## Glycine--tRNA ligase alpha subunit (glyQ), Pseudomonas aeruginosa

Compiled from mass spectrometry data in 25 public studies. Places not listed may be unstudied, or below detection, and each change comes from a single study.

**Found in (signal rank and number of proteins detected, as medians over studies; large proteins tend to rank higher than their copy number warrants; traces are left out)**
cultured cells (Pseudomonas aeruginosa with Pseudomonas phage WCHPA-P1)	#370 of 3400 (1 study)
cultured cells (Pseudomonas aeruginosa with Pseudomonas phage phiKZ)	#370 of 3000 (2 studies, 220 to 530)
intracellular in epithelial cells (Pseudomonas aeruginosa with Homo sapiens)	#590 of 4200 (1 study)
cultured cells	#500 of 2600 (20 studies, middle half 370 to 560)
pellicle biofilm	#900 of 1800 (1 study)

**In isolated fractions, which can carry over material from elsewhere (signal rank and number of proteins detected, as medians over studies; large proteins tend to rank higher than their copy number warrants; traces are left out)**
cultured cells, soluble fraction	#280 of 2200 (1 study)
cultured cells, membranes	#860 of 3600 (1 study)

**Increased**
3 h vs 1 h of growth, in Pseudomonas aeruginosa PA14 liquid cultures: 1.8-fold (n=4)